S-adenosylmethionine:tRNA ribosyltransferase-isomerase (queA), Escherichia coli [P0A7F9]

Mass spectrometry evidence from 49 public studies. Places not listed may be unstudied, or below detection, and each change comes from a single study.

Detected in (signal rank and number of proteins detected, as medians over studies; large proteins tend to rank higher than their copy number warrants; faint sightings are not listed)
  cultured cells (Escherichia coli with Escherichia virus T7) [no. 680 of 2700 (1 study)]
  cultured cells (Escherichia coli with Escherichia phage hildybeyeler) [no. 930 of 2400 (1 study)]
  cultured cells [no. 840 of 1900 (40 studies, middle half 630 to 1100)]
  cultured cells (Escherichia coli with Piromyces finnis) [no. 900 of 1600 (1 study)]
  cultured cells (Escherichia coli with Eggerthella lenta) [no. 860 of 1300 (1 study)]
  biofilm [no. 1500 of 2500 (1 study)]

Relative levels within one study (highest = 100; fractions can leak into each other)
  fractions of cultured cells: membrane vesicles, gradient fraction 8 100, membrane vesicles 95, membrane vesicles, gradient fraction 7 77, membrane vesicles, gradient fraction 10 73, down to membrane vesicles, gradient fraction 3 32

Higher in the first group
  Escherichia coli K-12 MG1655 cells grown in MOPS glucose minimal medium; aerobic vs anaerobic growth, wild type: 2x (n=3)
  Escherichia coli K-12 cells growing in LB; 90 min outgrowth vs stationary phase (0 min): 12x (n=2)
  Escherichia coli K-12 MG1655 cells grown in Gutnick minimal medium and nitrogen-starved for 24 h; hfq deletion vs wild type: 1.4x (n=3)
  Escherichia coli ATCC 25922 cells grown in LB to early stationary phase; corramycin (0.125x MIC) vs DMSO: 1.8x (n=4)

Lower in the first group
  Escherichia coli K-12 cells; norvaline added vs no addition, editing-deficient IleRS with clpB deletion: 1.6x (n=4)
  Escherichia coli K-12 DH5α cells grown in M9LB medium; early stationary phase vs exponential phase: 1.5x (n=3)
  Escherichia coli K-12 MG1655 cells grown in Gutnick minimal medium and nitrogen-starved for 24 h; sdsR deletion vs wild type: 1.5x (n=3)

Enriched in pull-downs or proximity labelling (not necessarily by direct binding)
  photoaffinity probe streptavidin pull-downs from Escherichia coli K-12 lysate; phosphohistidine analog probe pull-down vs methyl control probe pull-down: 3.8x (n=3)
  pull-downs from Escherichia coli MG1655 lysate with immobilized DXPS-ABP 1 adducts; DXPS-ABP 1 adduct pull-down vs biotin control: 2.1x (n=3, technical repeats)